**Saf-B – Scaffold attachment factor B, isoform B, Drosophila melanogaster**

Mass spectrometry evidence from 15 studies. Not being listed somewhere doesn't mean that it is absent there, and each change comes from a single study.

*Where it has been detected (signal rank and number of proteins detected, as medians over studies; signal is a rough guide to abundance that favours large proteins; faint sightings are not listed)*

- prepupa: rank 470 of 6900 (1 study)
- larva: rank 480 of 5000 (1 study)
- testis: rank 820 of 5700 (1 study)
- S2R+ cells: rank 1200 of 4200 (1 study)
- S2 cells: rank 780 of 1400 (1 study)
- S2 cells (Drosophila melanogaster with Cricket paralysis virus): rank 780 of 1400 (1 study)
- head: rank 1900 of 5300 (3 studies, 1800 to 2100)

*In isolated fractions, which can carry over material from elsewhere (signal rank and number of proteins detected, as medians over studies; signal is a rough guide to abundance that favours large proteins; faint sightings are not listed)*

- Kc167 cells, nucleus: rank 300 of 3600 (1 study)
- embryo, nucleus: rank 320 of 3600 (1 study)
- S2 cells, lipid droplets: rank 730 of 4100 (1 study)
- L2-4 cells, final pellet: rank 660 of 3300 (1 study)

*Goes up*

- salm knockdown vs wild type, in indirect flight muscles of adult Drosophila melanogaster: 1.4× (n=2)

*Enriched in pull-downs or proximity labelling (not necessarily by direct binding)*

- Golgi Mgat2-TurboID vs cytosolic V5-TurboID labeling, in NeutrAvidin pull-downs of biotinylated proteins from fat body of Drosophila melanogaster larvae 0 h after wing imaginal disc ablation: 3.7× (n=3)
- ER BirA*G3-ER vs cytosolic V5-TurboID labeling, in NeutrAvidin pull-downs of biotinylated proteins from fat body of Drosophila melanogaster larvae 0 h after wing imaginal disc ablation: 4.3× (n=3)
- SmD3::HA pull-down vs no-tag control, in anti-HA pull-downs from wing imaginal discs of third-instar Drosophila melanogaster larvae: 9.1× (n=4)

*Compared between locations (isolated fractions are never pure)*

- jump muscle vs flight muscle, in Drosophila melanogaster: 1.7× higher (n=2)

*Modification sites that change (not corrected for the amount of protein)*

- K78 SUMOylation (diGly remnant on lysine) (Q8IMV6): 6xHis-SUMO-TR pull-down vs wild-type control pull-down, in ovaries of adult Drosophila melanogaster, Ni-affinity purified and K-GG enriched: quantified only in His-SUMO (n=3)